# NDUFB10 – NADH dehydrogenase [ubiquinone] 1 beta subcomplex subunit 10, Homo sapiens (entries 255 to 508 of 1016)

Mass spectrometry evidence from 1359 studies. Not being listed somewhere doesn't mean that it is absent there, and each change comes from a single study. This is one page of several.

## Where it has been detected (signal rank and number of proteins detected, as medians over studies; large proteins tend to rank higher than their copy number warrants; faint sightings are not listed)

  PLB-985 cells — rank 1200 of 5900 (1 study)
  HEK293 Flp-In cells — rank 1500 of 8400 (1 study)
  ReN-derived astrocytes — rank 770 of 2300 (1 study)
  OCI-AML5 cells — rank 1200 of 5900 (1 study)
  OPM-2 cells — rank 1500 of 8100 (1 study)
  iPSC-derived cardiac cells — rank 1300 of 6800 (1 study)
  IMR-90 cells — rank 1400 of 7500 (1 study)
  embryonic stem cells — rank 1400 of 7100 (6 studies, 840 to 4100)
  SaOS-2 cells — rank 1400 of 7000 (1 study)
  craniopharyngioma — rank 980 of 3600 (1 study)
  pancreatic islets — rank 1100 of 4700 (3 studies, 930 to 1800)
  brown adipocytes — rank 900 of 3100 (1 study)
  pelvis — rank 1200 of 5400 (1 study)
  PSN1 cells — rank 1500 of 8900 (1 study)
  liver sinusoidal endothelial cells — rank 1400 of 6800 (1 study)
  EOL-1 cells — rank 1300 of 5900 (1 study)
  HFF-1 cells — rank 1100 of 4700 (4 studies, 600 to 1300)
  KM12L4a cells — rank 1200 of 5600 (1 study)
  differentiated neural progenitor cells — rank 1300 of 5900 (1 study)
  HPAF-II cells — rank 980 of 3400 (2 studies, 640 to 1300)
  MIA PaCa-2 cells — rank 1300 of 5600 (10 studies, middle half 1000 to 1500)
  induced pluripotent stem cells — rank 1400 of 7000 (20 studies, middle half 1100 to 1800)
  duodenum — rank 650 of 1500 (1 study)
  IMR-32 cells — rank 950 of 3200 (1 study)
  EA.hy926 cells — rank 1500 of 7900 (2 studies, 1300 to 1700)
  tonsil — rank 1200 of 5000 (1 study)
  iPSC-derived podocytes — rank 990 of 3400 (1 study)
  intermediate monocytes — rank 1100 of 4100 (1 study)
  OCI-AML3 cells — rank 1100 of 4300 (3 studies, 680 to 1100)
  LP-1 cells — rank 1500 of 8100 (1 study)
  PL-21 cells — rank 1300 of 5700 (1 study)
  pericytes (Homo sapiens with Severe acute respiratory syndrome coronavirus 2) — rank 1400 of 6500 (1 study)
  C-28/I2 cells — rank 1100 of 3800 (1 study)
  THP-1 cells — rank 1200 of 4600 (18 studies, middle half 1100 to 1700)
  K562 cells — rank 1300 of 5900 (23 studies, middle half 1000 to 1800)
  A549 cells (Homo sapiens with Influenza A virus) — rank 1500 of 7100 (4 studies, 930 to 2800)
  ascending colon — rank 830 of 2300 (1 study)
  skin fibroblasts — rank 1200 of 4400 (7 studies, 580 to 2500)
  CD4+ T cells — rank 1300 of 5200 (4 studies, 310 to 1300)
  bone marrow plasma cells — rank 1200 of 4900 (2 studies, 520 to 1900)
  HFF-1 cells (Homo sapiens with Human betaherpesvirus 5) — rank 1200 of 5100 (1 study)
  brain microvascular endothelial cells — rank 1200 of 4900 (5 studies, 1200 to 1400)
  SKM-1 cells — rank 1400 of 6000 (1 study)
  A549 cells (Homo sapiens with Severe acute respiratory syndrome coronavirus 2) — rank 1100 of 4100 (4 studies, 1100 to 1200)
  LX-2 cells — rank 1500 of 7300 (2 studies, 1000 to 2000)
  SK-N-SH cells — rank 1000 of 3300 (1 study)
  fibroblasts — rank 1400 of 6800 (5 studies, 1100 to 3800)
  WM239A cells — rank 1500 of 7200 (1 study)
  Expi293F cells — rank 1000 of 3400 (1 study)
  valve interstitial cells — rank 1500 of 7600 (1 study)
  pancreatic duct-like organoids — rank 1300 of 5200 (2 studies, 790 to 1700)
  HEL92.1.7 cells — rank 1400 of 5800 (1 study)
  SD-1 cells — rank 1300 of 5700 (1 study)
  Calu-3 cells (Homo sapiens with Severe acute respiratory syndrome coronavirus 2) — rank 1500 of 7400 (4 studies, 1300 to 3000)
  MUTZ-3 cells — rank 1100 of 4200 (1 study)
  Panc-1 cells — rank 1400 of 5900 (7 studies, 680 to 2600)
  Flp-In T-REx 293 cells — rank 1600 of 8300 (1 study)
  induced regulatory T cells — rank 1100 of 3500 (1 study)
  NIH:OVCAR-3 cells — rank 1300 of 4900 (1 study)
  HMy2.C1R cells — rank 1600 of 7700 (1 study)
  CD4+CCR6+ T cells — rank 1300 of 5000 (1 study)
  naive T cells — rank 1300 of 5400 (1 study)
  B-ALL cells — rank 770 of 1800 (1 study)
  LGG275 astrocytoma cells — rank 1300 of 5300 (1 study)
  Hs 578T cells — rank 1400 of 5800 (1 study)
  SK-MEL-2 cells — rank 1500 of 6600 (1 study)
  astrocytes (Homo sapiens with Human immunodeficiency virus 1 with Severe acute respiratory syndrome coronavirus 2) — rank 1400 of 5600 (1 study)
  P12-ICHIKAWA cells — rank 1100 of 3300 (1 study)
  aortic valve — rank 1100 of 3800 (1 study)
  placental villi — rank 1000 of 3200 (1 study)
  THP-1 cells (Homo sapiens with Semliki Forest virus) — rank 1300 of 4900 (1 study)
  KCNR cells — rank 1700 of 8700 (1 study)
  Ewing sarcoma xenograft tumors (Homo sapiens with Mus musculus) — rank 1400 of 5600 (1 study)
  KM12 cells — rank 1400 of 5500 (2 studies, 880 to 1800)
  RH36 cells — rank 1200 of 4300 (1 study)
  HT-1080 cells — rank 1300 of 5000 (5 studies, 790 to 2800)
  MOLT-4 cells — rank 1400 of 5600 (2 studies)
  retina — rank 1200 of 4100 (2 studies)
  RERF-LC-KJ cells — rank 1100 of 3300 (1 study)
  monocyte-derived mature dendritic cells (Homo sapiens with Human alphaherpesvirus 1) — rank 1200 of 3900 (1 study)
  neural progenitor cells — rank 1500 of 6500 (4 studies, 1000 to 1500)
  cerebral organoids — rank 1300 of 5100 (8 studies, middle half 1200 to 1500)
  NUGC cells — rank 880 of 2200 (1 study)
  DU145 cells — rank 1500 of 6200 (2 studies, 1000 to 1900)
  CD34+ bone marrow cells — rank 1200 of 4100 (1 study)
  colorectal cancer organoids — rank 1300 of 4600 (4 studies, 520 to 2000)
  OE33 cells — rank 1300 of 4600 (2 studies, 1100 to 1400)
  endothelial colony forming cells — rank 1700 of 8300 (1 study)
  differentiated neurons — rank 1100 of 3200 (1 study)
  pancreas — rank 1300 of 4500 (5 studies, 670 to 1300)
  HSMM-C3 cells — rank 1200 of 4100 (1 study)
  kidney organoids — rank 1200 of 3800 (2 studies, 870 to 1500)
  astrocytes (Homo sapiens with Severe acute respiratory syndrome coronavirus 2) — rank 1400 of 5600 (1 study)
  MCF-7 cells — rank 1300 of 4600 (29 studies, middle half 860 to 1800)
  CD34+ hematopoietic stem/progenitor cells — rank 1600 of 7000 (1 study)
  memory T cells — rank 1400 of 5500 (1 study)
  nasal epithelium ALI culture (Homo sapiens with Severe acute respiratory syndrome coronavirus 2) — rank 1200 of 4300 (1 study)
  U251 cells — rank 1400 of 5400 (3 studies, 1100 to 1500)
  HBEC3-KT cells — rank 1300 of 4600 (1 study)
  A375 cells — rank 1400 of 5900 (14 studies, middle half 1100 to 1600)
  internal thoracic artery endothelial cells — rank 1000 of 3000 (1 study)
  breast tumor — rank 1200 of 3700 (8 studies, middle half 940 to 1500)
  pericytes (Homo sapiens with Human immunodeficiency virus 1 with Severe acute respiratory syndrome coronavirus 2) — rank 1500 of 6500 (1 study)
  colorectal adenoma — rank 1400 of 5200 (2 studies, 1300 to 1400)
  SK-N-BE(2) cells (Homo sapiens with Human alphaherpesvirus 3) — rank 1400 of 5600 (1 study)
  umbilical vein endothelial cells — rank 1400 of 5400 (5 studies, 890 to 2600)
  SUM159PT cells — rank 1400 of 5600 (6 studies, 770 to 3600)
  NCI-H2030 cells — rank 1400 of 5600 (2 studies, 1400 to 1500)
  peripheral blood leukemia cells — rank 1400 of 5600 (3 studies, 1200 to 1600)
  olfactory neuroepithelial cells — rank 1000 of 2900 (1 study)
  T24 cells — rank 1500 of 5700 (3 studies, 880 to 1700)
  HaCaT cells — rank 1400 of 4900 (6 studies, 400 to 3100)
  activated CD4+ T cells — rank 1100 of 3400 (1 study)
  monocytes (Homo sapiens with Zika virus) — rank 1000 of 2800 (1 study)
  ML-2 cells — rank 1500 of 5800 (1 study)
  germinal vesicle oocytes — rank 1500 of 6000 (1 study)
  T-ALL cells — rank 1300 of 4800 (2 studies, 530 to 2200)
  placenta barrier model — rank 1600 of 7000 (1 study)
  sperm — rank 1300 of 4500 (6 studies, 690 to 2300)
  peripheral blood mononuclear cells — rank 1500 of 6100 (4 studies, 970 to 2500)
  COR-L24 cells — rank 1800 of 8500 (1 study)
  HPNE cells — rank 1400 of 4900 (1 study)
  nasal epithelium ALI culture — rank 1300 of 4300 (1 study)
  colon mucosa — rank 1200 of 3700 (4 studies, 1100 to 1700)
  brainstem organoids — rank 1100 of 3000 (1 study)
  HUVEC-CS cells — rank 1500 of 5900 (1 study)
  cardiac fibroblasts — rank 1100 of 3200 (2 studies, 1000 to 1200)
  SW620 cells — rank 1600 of 6500 (5 studies, 790 to 2700)
  HEK293T cells — rank 1500 of 5500 (42 studies, middle half 1000 to 2100)
  AML blasts — rank 1500 of 5800 (2 studies, 1200 to 1800)
  intracellular in epithelial cells (Pseudomonas aeruginosa with Homo sapiens) — rank 1300 of 4200 (1 study)
  SK-N-SH cells (Homo sapiens with Japanese encephalitis virus) — rank 1100 of 3200 (1 study)
  BJ-5ta cells — rank 1600 of 6400 (1 study)
  MAST109 cells — rank 1900 of 8700 (1 study)
  retinal pigment epithelium — rank 1700 of 7100 (1 study)
  C3A cells — rank 1200 of 3400 (1 study)
  iPSC-derived astrocytes — rank 1700 of 6800 (4 studies, 1300 to 3400)
  HCT116 cells — rank 1500 of 5300 (33 studies, middle half 1200 to 1900)
  esophagus — rank 1200 of 3400 (5 studies, 770 to 1500)
  A549-hACE2 cells — rank 1600 of 6700 (1 study)
  imBMEP-A cells — rank 1200 of 3500 (1 study)
  Kasumi-1 cells — rank 1500 of 5200 (2 studies, 1300 to 1600)
  PNT1A cells — rank 1500 of 5300 (1 study)
  HFF-1 cells (Homo sapiens with Monkeypox virus) — rank 1100 of 3000 (1 study)
  1411H cells — rank 920 of 2100 (1 study)
  glioblastoma cells — rank 1400 of 5000 (6 studies, 560 to 2800)
  PC-3 cells — rank 1500 of 5800 (10 studies, middle half 1200 to 2000)
  BPH1 cells — rank 800 of 1600 (1 study)
  hepatocyte-like cells — rank 1200 of 3300 (1 study)
  olfactory bulb — rank 1100 of 3000 (2 studies, 700 to 1500)
  HSB-2 cells — rank 1200 of 3300 (1 study)
  low-grade serous ovarian carcinoma cell lines — rank 1500 of 5500 (1 study)
  pheochromocytoma cells — rank 1200 of 3600 (1 study)
  foreskin fibroblasts — rank 1100 of 3000 (3 studies, 980 to 3000)
  HCT-15 cells — rank 1600 of 5900 (2 studies, 1400 to 1800)
  Huh7 xenograft tumor (Homo sapiens with Mus musculus) — rank 1400 of 4400 (1 study)
  MOLT-16 cells — rank 1200 of 3400 (1 study)
  SET-2 cells — rank 1600 of 5900 (1 study)
  iPSC-derived cardioids — rank 1400 of 4600 (1 study)
  monocyte-derived mature dendritic cells (Homo sapiens with Human alphaherpesvirus 2) — rank 1300 of 3900 (1 study)
  acute myeloid leukemia cells — rank 1400 of 4300 (1 study)
  lung tumor — rank 1400 of 4700 (5 studies, 1100 to 2700)
  fibroblasts (Homo sapiens with Human betaherpesvirus 5) — rank 1700 of 6900 (1 study)
  SK-N-SH cells (Homo sapiens with West Nile virus) — rank 1200 of 3200 (1 study)
  TEX cells — rank 1700 of 6800 (1 study)
  dermal fibroblasts — rank 1500 of 5300 (10 studies, middle half 1400 to 1800)
  ChiPS4 cells — rank 1300 of 3900 (1 study)
  jejunal mucosa — rank 1700 of 6400 (1 study)
  ME-1 cells — rank 1600 of 5800 (1 study)
  intrahepatic cholangiocarcinoma cell lines — rank 1100 of 2700 (1 study)
  A431 cells — rank 1700 of 6200 (4 studies, 1600 to 2000)
  endothelial cells — rank 1400 of 4300 (1 study)
  NCI-H292 cells — rank 950 of 2000 (1 study)
  synovial fibroblasts — rank 1600 of 6000 (1 study)
  Mast97 cells — rank 2000 of 8700 (1 study)
  Jurkat cells — rank 1700 of 6200 (17 studies, middle half 1300 to 1900)
  A549-hACE2 cells (Homo sapiens with Severe acute respiratory syndrome coronavirus 2) — rank 1700 of 6700 (1 study)
  K029A cells — rank 1700 of 6600 (1 study)
  ovarian carcinoma — rank 1400 of 4400 (1 study)
  hTERT-BJ-5ta fibroblasts — rank 1000 of 2300 (1 study)
  neuroblastoma cells — rank 1300 of 3800 (1 study)
  placenta — rank 1100 of 2500 (1 study)
  92-1 cells — rank 1200 of 2900 (1 study)
  circulating osteoprogenitor cells — rank 1100 of 2900 (1 study)
  KG-1a cells — rank 1700 of 6000 (1 study)
  BLM cells — rank 1900 of 7700 (1 study)
  osteoblasts — rank 1800 of 7100 (1 study)
  esophageal epithelium — rank 1100 of 2500 (1 study)
  Huh-7 Lunet cells — rank 1100 of 2700 (1 study)
  gingival fibroblasts (Homo sapiens with Human alphaherpesvirus 1) — rank 1600 of 5200 (1 study)
  lung — rank 1500 of 4700 (7 studies, 1100 to 2300)
  bone marrow mesenchymal stromal cells — rank 1500 of 4800 (2 studies, 1300 to 1700)
  intervertebral disc (Homo sapiens with Mycobacterium tuberculosis) — rank 800 of 1400 (1 study)
  OECM-1 cells — rank 1800 of 6700 (1 study)
  AGS cells — rank 1600 of 5300 (3 studies, 1400 to 2500)
  mature monocyte-derived dendritic cells (Homo sapiens with human herpesvirus 2) — rank 1300 of 3800 (1 study)
  platelets — rank 1200 of 3300 (6 studies, 560 to 2500)
  blastocyst — rank 1600 of 5800 (1 study)
  monocyte-derived mature dendritic cells — rank 1400 of 3900 (1 study)
  THP-1 cells (Homo sapiens with Mycobacterium marinum) — rank 1200 of 3100 (1 study)
  GAMG cells — rank 1800 of 7000 (2 studies, 1300 to 2400)
  skeletal muscle myotubes — rank 1300 of 3400 (2 studies, 980 to 1600)
  NT2-D1 cells — rank 1500 of 4800 (1 study)
  THP-1 macrophages — rank 1500 of 4800 (8 studies, middle half 1200 to 2100)
  ovarian tumor — rank 1900 of 7300 (3 studies, 1100 to 2400)
  OE19 cells — rank 1200 of 3200 (1 study)
  visceral adipose tissue — rank 1100 of 2500 (1 study)
  osteosarcoma cells — rank 1900 of 7100 (1 study)
  PEER cells — rank 1300 of 3400 (1 study)
  KARPAS-45 cells — rank 1300 of 3400 (1 study)
  colon submucosa/wall — rank 1200 of 3000 (1 study)
  MDA-MB-468 cells — rank 1600 of 5400 (4 studies, 1200 to 2300)
  distal colon — rank 880 of 1600 (1 study)
  NB4 cells — rank 1600 of 4900 (2 studies, 1300 to 1800)
  LN-18 cells — rank 1100 of 2300 (1 study)
  KURAMOCHI cells — rank 1600 of 5100 (1 study)
  meningioma — rank 1000 of 2100 (1 study)
  bladder cancer cell lines — rank 1600 of 4900 (1 study)
  T cells — rank 1400 of 3700 (7 studies, 770 to 1500)
  1321N1 cells — rank 2300 of 11000 (1 study)
  BT12 cells — rank 1100 of 2400 (1 study)
  B cells — rank 1200 of 2900 (3 studies, 830 to 1900)
  terminal ileum — rank 880 of 1500 (1 study)
  Caki-2 cells — rank 1300 of 3300 (1 study)
  adrenal medulla — rank 1100 of 2400 (1 study)
  giant cell tumor of bone cells — rank 1900 of 7000 (1 study)
  astrocytes — rank 1400 of 4000 (3 studies, 960 to 1700)
  CaOV3 cells — rank 1600 of 5000 (1 study)
  macrophages — rank 1400 of 3600 (2 studies, 820 to 1900)
  dermal lymphatic endothelial cells — rank 1500 of 4600 (1 study)
  SK-HEP-1 cells — rank 1400 of 3600 (1 study)
  A-498 cells — rank 1700 of 5300 (2 studies, 1500 to 1900)
  BT-549 cells — rank 1900 of 7000 (3 studies, 1900 to 2100)
  Caco-2 cells — rank 1600 of 5200 (5 studies, 890 to 2200)
  CHLA-266 cells — rank 1200 of 2700 (1 study)
  meninges — rank 1200 of 2800 (2 studies, 760 to 1600)
  aortic smooth muscle cells — rank 1700 of 5300 (1 study)
  intestinal epithelial cell monolayers — rank 1700 of 5500 (1 study)
  bronchial epithelial cells — rank 1500 of 4600 (2 studies, 950 to 2100)
  2-cell embryo — rank 1800 of 6100 (1 study)
  adipose-derived stem cells — rank 1300 of 3100 (1 study)
  CCRF-CEM cells — rank 1400 of 3600 (1 study)
  cortical plate — rank 1200 of 2600 (1 study)
  glioma stem cells — rank 1900 of 7000 (3 studies, 1300 to 2100)
  hepatic progenitor cells — rank 1300 of 3400 (1 study)
  cortical organoids — rank 1600 of 4900 (4 studies, 1300 to 1700)
  Caco-2 cells (Homo sapiens with Severe acute respiratory syndrome coronavirus 2) — rank 1600 of 5100 (4 studies, 1300 to 1700)
  HLE-B3 cells — rank 1600 of 4600 (1 study)
  EGI-1 cells — rank 1800 of 5800 (1 study)
  RS4;11 cells — rank 1800 of 5800 (1 study)
  trigeminal ganglion — rank 1100 of 2300 (1 study)
  MO3.13 cells — rank 1100 of 2400 (2 studies, 820 to 1500)
  urothelial tumoroids — rank 1400 of 3800 (1 study)
  Ewing sarcoma cells — rank 2000 of 7300 (1 study)